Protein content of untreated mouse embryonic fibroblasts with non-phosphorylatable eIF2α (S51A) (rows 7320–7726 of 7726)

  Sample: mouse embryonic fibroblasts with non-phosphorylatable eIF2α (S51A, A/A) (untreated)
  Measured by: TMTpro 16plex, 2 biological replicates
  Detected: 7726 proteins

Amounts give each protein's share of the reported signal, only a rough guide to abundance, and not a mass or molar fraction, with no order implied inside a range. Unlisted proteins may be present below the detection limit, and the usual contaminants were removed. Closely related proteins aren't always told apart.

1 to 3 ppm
  1700025G04Rik [Q8K207]
  Abcb6 [Q9DC29]
  Abcd1 [P48410]
  Abi3bp [B2RWZ0]
  Acad10 [Q8K370]
  Adam12 [Q61824]
  Adck1 [Q9D0L4]
  Adcy6 [Q01341]
  Adgrg1 [Q8K209]
  Alg10b [Q3UGP8]
  Alg3 [Q8K2A8]
  Alyref2 [Q9JJW6]
  Ap5z1 [Q3U829]
  Arhgap39 [P59281]
  Arhgef19 [Q8BWA8]
  Armcx1 [Q9CX83]
  Arnt2 [Q61324]
  Arxes2/Arxes1 [C0HK80]
  Asap2 [Q7SIG6]
  Asap3 [Q5U464]
  Atf1 [P81269]
  Atf3 [Q60765]
  Atf6b [O35451]
  Atg9a [Q68FE2]
  Atp10a [O54827]
  Atp8b2 [P98199]
  Bbln [P58686]
  Bcl2l1 [Q64373]
  Bcl9 [Q9D219]
  Bcorl1 [A2AQH4]
  Bmi1 [P25916]
  Bnc2 [Q8BMQ3]
  Brwd3 [A2AHJ4]
  C2cd5 [Q7TPS5]
  Cables2 [Q8K3M5]
  Capn6 [O35646]
  Card10 [P58660]
  Cblb [Q3TTA7]
  Cbx2 [P30658]
  Ccdc122 [Q8BVN0]
  Ccdc14 [Q8K2J4]
  Ccdc61 [Q3UJV1]
  Ccdc66 [Q6NS45]
  Ccn4 [O54775]
  Ccnf [P51944]
  Ccnq [Q8QZR8]
  Cd302 [Q9DCG2]
  Cdc42ep2 [Q8JZX9]
  Cdca4 [Q9CWM2]
  Cdk5rap1 [Q8BTW8]
  Cdkn1b [P46414]
  Cenpk [Q9ESN5]
  Cenpl [Q3U3S3]
  Cep120 [Q7TSG1]
  Cep162 [Q6ZQ06]
  Cfap410 [Q8C6G1]
  Cfap74 [Q3UY96]
  Chd6 [A3KFM7]
  Chml [Q9QZD5]
  Clcn6 [O35454]
  Cmpk2 [Q3U5Q7]
  Crabp1/Crabp2 [P62965]
  Crls1 [Q80ZM8]
  Cstpp1 [Q8BHR8]
  Dennd1b [Q3U1T9]
  Dennd4a [E9Q8V6]
  Dgkd [E9PUQ8]
  Dlg3 [P70175]
  Dnaaf9 [Q7TT23]
  Dnal1 [Q05A62]
  Dpf1 [Q9QX66]
  Dtd1 [Q9DD18]
  Dtwd1 [Q9D8U7]
  Dusp22 [Q99N11]
  E2f5 [Q61502]
  Echdc3 [Q9D7J9]
  Eeig2 [Q8BQS4]
  Efcab7 [Q8VDY4]
  Ei24 [Q61070]
  Elk3 [P41971]
  Eme1 [Q8BJW7]
  Entpd7 [Q3TCT4]
  Epb41l4a [P52963]
  Epha4 [Q03137]
  Ercc6l2 [Q9JIM3]
  Esco1 [Q69Z69]
  Exoc6 [Q8R313]
  Fam120b [Q6RI63]
  Fam131b [Q3TY60]
  Fam184a [E9PW83]
  Fam32a [Q9CR80]
  Fancl [Q9CR14]
  Fas [P25446]
  Fbxl3 [Q8C4V4]
  Fbxo46 [Q8BG80]
  Fchsd1 [Q6PFY1]
  Fiz1 [Q9WTJ4]
  Foxj2 [Q9ES18]
  Foxm1 [O08696]
  Frs2 [Q8C180]
  Fzd6 [Q61089]
  Fzr1 [Q9R1K5]
  Galnt12 [Q8BGT9]
  Gas2l1 [Q8JZP9]
  Gas2l3 [Q3UWW6]
  Gatad1 [Q920S3]
  Gcnt4 [E9Q649]
  Glis1 [Q8K1M4]
  Gls2 [Q571F8]
  Gm4779 [A0A1B0GR91]
  Gpatch2l [Q6PE65]
  Gpbp1l1 [Q6NZP2]
  Gprin3 [Q8BWS5]
  Gramd1a [Q8VEF1]
  Gsta1/Gsta2 [P13745]
  Gtpbp8 [Q9CY28]
  H13 [A3KGR9]
  Heca [Q3V1N5]
  Hivep1 [Q03172]
  Hsd17b8 [P50171]
  Iap [P03975]
  Id1 [P20067]
  Id4 [P41139]
  Il17ra [Q60943]
  Il1r1 [P13504]
  Ing4 [Q8C0D7]
  Ino80d [Q66JY2]
  Inpp5e [Q9JII1]
  Irf5 [P56477]
  Jade3 [Q6IE82]
  Kank1 [E9Q238]
  Katnbl1 [Q9CWJ3]
  Kctd4 [Q9D7X1]
  Kiaa0232 [Q80U59]
  Klf10 [O89091]
  Klhdc10 [Q6PAR0]
  Kyat1 [Q8BTY1]
  Layn [Q8C351]
  Lbh [Q9CX60]
  Lhfpl6 [Q8BM86]
  Lmf1 [Q3U3R4]
  Lmod1 [Q8BVA4]
  Lrsam1 [Q80ZI6]
  Lsm10 [Q8QZX5]
  Lysmd1 [Q9D0E3]
  Lyst [P97412]
  Map3k11 [Q80XI6]
  Map9 [Q3TRR0]
  Mapk12 [O08911]
  Masp1 [P98064]
  Mast2 [Q60592]
  Mettl18 [Q9CZ09]
  Mettl5 [Q8K1A0]
  Mier2 [Q3U3N0]
  Mindy2 [Q6PDI6]
  mKIAA0657 [Q80TU8]
  Mkrn1 [Q9QXP6]
  Mns1 [Q61884]
  Mospd3 [Q8BGG6]
  Mphosph9 [A6H5Y1]
  Mras [O08989]
  Mrm1 [Q99J25]
  Mrm2 [Q9CPY0]
  Mterf4 [Q8BVN4]
  Mtg2 [A2AFK4]
  Mtm1 [Q9Z2C5]
  Mtrf1 [Q8K126]
  Mtss1 [Q8R1S4]
  Mus81 [Q91ZJ0]
  N4bp3 [Q8C7U1]
  Ncbp2as2 [A0A0J9YTR2]
  Ndn [P25233]
  Ndor1 [A2AI05]
  Ndufaf6 [A2AIL4]
  Nfkbil1 [O88995]
  Nopchap1 [Q9CX66]
  Nr2c1 [Q505F1]
  Nr2f6 [P43136]
  Nsmce1 [Q9D720]
  Nthl1 [O35980]
  Nudt16 [Q6P3D0]
  Odf2 [A3KGV1]
  Ormdl3 [Q9CPZ6]
  Otud1 [Q9CUB6]
  Pdcd7 [Q9WTY1]
  Pdf [S4R2K0]
  Per1 [O35973]
  Pex10 [B1AUE5]
  Pfkfb1 [P70266]
  Phkg2 [Q9DB30]
  Phlpp2 [Q8BXA7]
  Pid1 [Q3UBG2]
  Pitpnm2 [Q6ZPQ6]
  Pkig [O70139]
  Pkn3 [Q8K045]
  Plekhh3 [Q8VCE9]
  Plk2 [P53351]
  Plxnd1 [Q3UH93]
  Poll [Q9QXE2]
  Pprc1 [Q6NZN1]
  Prodh [Q9WU79]
  Ptprg [Q05909]
  Q9CRW3 UPF0538 protein C2orf76 homolog
  Qpctl [Q8BH73]
  Rab27a [Q9ERI2]
  Rab27b [Q99P58]
  Rexo1 [Q7TT28]
  Rgs12 [Q8CGE9]
  Rmnd1 [Q8CI78]
  Rnf115 [Q9D0C1]
  Rnf126 [Q91YL2]
  Rubcn [Q80U62]
  Ryr2 [E9Q401]
  Sall2 [Q9QX96]
  Saysd1 [Q8K190]
  Schip1/Iqcj-Schip1 [P0DPB4]
  Sdccag8 [Q80UF4]
  Setd1b [Q8CFT2]
  Setdb2 [Q8C267]
  Shb [Q6PD21]
  Shox2 [P70390]
  Shroom1 [Q5SX79]
  Slc11a2 [P49282]
  Slc20a2 [Q80UP8]
  Slc30a4 [O35149]
  Slc35c1 [Q8BLX4]
  Slc38a1 [Q8K2P7]
  Slc39a1 [Q9QZ03]
  Slc39a13 [Q8BZH0]
  Slc43a1 [Q8BSM7]
  Slc43a3 [A2AVZ9]
  Slf2 [Q6P9P0]
  Slx4ip [Q9D7Y9]
  Speg [Q62407]
  Sphk1 [Q8CI15]
  Sphk2 [Q9JIA7]
  Spn [P15702]
  Srebf1 [Q9WTN3]
  Ssx2ip [Q8VC66]
  St3gal1 [P54751]
  Stard10 [Q9JMD3]
  Steap3 [Q8CI59]
  Stk11ip [Q3TAA7]
  Styk1 [Q6J9G1]
  Svbp [Q99LQ4]
  Svep1 [A2AVA0]
  Sync [Q9EPM5]
  Syvn1 [Q9DBY1]
  Taf1b [P97358]
  Taf7 [Q9R1C0]
  Tbx18 [Q9EPZ6]
  Tceal8 [Q9CZY2]
  Tceal9 [Q9DD24]
  Tepsin [Q3U3N6]
  Tgif1 [P70284]
  Tha1 [Q6XPS7]
  Thap1 [Q8CHW1]
  Timm22 [Q9CQ85]
  Timmdc1 [Q8BUY5]
  Tmem120b [Q3TA38]
  Tmem128 [Q9CZB9]
  Tmem254 [P0DN89]
  Tnfaip8 [Q921Z5]
  Tppp3 [Q9CRB6]
  Tram2 [Q924Z5]
  Trappc2 [Q9CQP2]
  Trim11 [Q99PQ2]
  Tspyl2 [Q7TQI8]
  Txndc11 [Q8K2W3]
  Ulk1 [O70405]
  Ulk3 [Q3U3Q1]
  Usp18 [Q9WTV6]
  Usp53 [P15975]
  Utp14b [Q6EJB6]
  Uvssa [Q9D479]
  Vmac [Q8BP01]
  Wasf3 [Q8VHI6]
  Wwp1 [Q8BZZ3]
  Xkr5 [Q5GH66]
  Yaf2 [Q99LW6]
  Zbtb40 [Q6PCS8]
  Zc3h3 [Q8CHP0]
  Zdhhc18 [Q5Y5T2]
  Zfp871 [Q8BIC1]
  Zfp933 [Q6PEE4]
  Zmiz2 [Q8CIE2]
  Znf280d [Q68FE8]
  Znf414 [Q9DCK4]
  Znf513 [Q6PD29]
  Znf580 [Q9DB38]
  Znf639 [Q99KZ6]
  Znf654 [Q9DAU9]
  Znhit1 [Q8R331]
  Zscan21 [Q07231]

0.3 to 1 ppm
  Adamtsl4 [Q80T21]
  Adcy9 [P51830]
  Adipor1 [Q91VH1]
  Antxr1 [Q9CZ52]
  Aoc3/Aoc2 [O70423]
  Ap3m2 [Q8R2R9]
  Atf4 [Q06507]
  Atg101 [Q9D8Z6]
  Atrnl1 [Q6A051]
  B4galt7 [Q8R087]
  Bbs1 [Q3V3N7]
  BC034090 [A0A087WP46]
  Bcl2l11 [O54918]
  Brip1os [Q6NXM5]
  Brms1 [Q99N20]
  Cacnb3 [P54285]
  Cd14 [P10810]
  Cfap300 [Q8CC70]
  Chdh [Q8BJ64]
  Chek2 [Q9Z265]
  Dennd3 [A2RT67]
  Dlg2 [Q91XM9]
  E2f7 [Q6S7F2]
  Epb41l5 [Q8BGS1]
  Fbln5 [Q9WVH9]
  Fbxo31 [Q3TQF0]
  Furin [P23188]
  Gem [P55041]
  Gxylt2 [Q810K9]
  H60b [B1B212]
  Hdac5/Hdac9 [Q9Z2V6]
  Ier5 [O89113]
  Ikzf2 [P81183]
  Itpkb [B2RXC2]
  Josd1 [Q9DBJ6]
  Jrk [Q60976]
  Kiaa0753 [Q6A000]
  Kmt2e [Q3UG20]
  Kmt5a [Q2YDW7]
  Llgl2 [Q3TJ91]
  Lrrc58 [Q3UGP9]
  Malsu1 [Q9CWV0]
  Man2a2 [Q8BRK9]
  Map4k4 [P97820]
  Marchf7 [Q9WV66]
  Mettl21A [Q9CQL0]
  Msantd3 [Q9CR78]
  Mtf1 [Q07243]
  Nek4 [Q9Z1J2]
  Nek8 [Q91ZR4]
  Nfatc1 [O88942]
  Nfatc4 [Q8K120]
  Nipa2/Nipal1 [Q9JJC8]
  Nprl3 [Q8VIJ8]
  Pagr1a [Q99L02]
  Patz1 [Q5NBY9]
  Pex2 [Q3UJB7]
  Pkd1 [O08852]
  Pld2 [P97813]
  Plekha3 [Q9ERS4]
  Ppp4r4 [Q8C0Y0]
  Rgs17 [Q9QZB0]
  Rnf217 [D3YYI7]
  Rpgr [Q9R0X5]
  Rpusd1 [Q8VCZ8]
  Rpusd3 [Q14AI6]
  Sap30l [Q5SQF8]
  Scara3 [Q8C850]
  Sec16b [Q91XT4]
  Slc35a5 [Q921R7]
  Slc4a4 [O88343]
  Snapc4 [Q8BP86]
  Snrnp35 [Q9D384]
  Snx25 [Q3ZT31]
  Snx29 [Q9D3S3]
  Spata13 [E9Q3I3]
  Spire1 [Q52KF3]
  Sprtn [G3X912]
  Ssbp2 [Q9CYZ8]
  Taf1c [Q6PDZ2]
  Talpid3 [E9PV87]
  Tceanc2 [Q8R2M0]
  Tfeb [Q9R210]
  Tlnrd1 [Q9ERE8]
  Tmem106a [Q8VC04]
  Tmem134 [Q8R0J4]
  Tmem14c [Q9CQN6]
  Tmem184b [Q8BG09]
  Unkl [Q5FWH2]
  Uqcc4 [Q6RUT7]
  Vangl1 [Q80Z96]
  Vegfd [P97946]
  Wdr24 [Q8CFJ9]
  Whamm [Q571B6]
  Wtip [Q7TQJ8]
  Zfp646 [Q6NV66]
  Zfp869 [Q9DC47]
  Znf276 [Q8CE64]
  Znf503 [Q7TMA2]
  Znf574 [Q8BY46]
  Znf787 [Q8BIF9]
  Zxdb [A2CE44]

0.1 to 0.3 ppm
  Atxn7l2 [B7ZCC4]
  Fam117b [Q3U3E2]
  Gm6710 [A2ART0]
  Kcnj2/Kcnj12 [P35561]
  Lama4 [P97927]
  Nus1 [Q99LJ8]
  Pabpn1 [Q8CCS6]
  Zbtb38 [F6Z595]

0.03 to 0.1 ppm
  Btbd8 [D3YUB6]
  Cep112 [Q5PR68]
  Kif24 [Q6NWW5]